Title: NAE1 NEDD8 activating enzyme E1 subunit 1 in Equus caballus

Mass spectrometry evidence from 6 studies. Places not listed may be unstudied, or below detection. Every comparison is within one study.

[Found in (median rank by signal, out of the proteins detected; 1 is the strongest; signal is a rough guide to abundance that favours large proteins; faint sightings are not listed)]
myofibroblasts [#990 of 3200 (1 study)]
right atrium [#1300 of 3900 (2 studies, 1200 to 1400)]
right ventricle [#1400 of 4600 (1 study)]
left ventricle [#1400 of 3600 (2 studies, 1100 to 1600)]
left atrium [#1300 of 3100 (3 studies, 1200 to 1700)]
superficial digital flexor tendon [#2000 of 4600 (1 study)]
deep digital flexor tendon [#1800 of 3900 (1 study)]
common digital extensor tendon [#1900 of 3800 (1 study)]
articular cartilage [#1700 of 3000 (1 study)]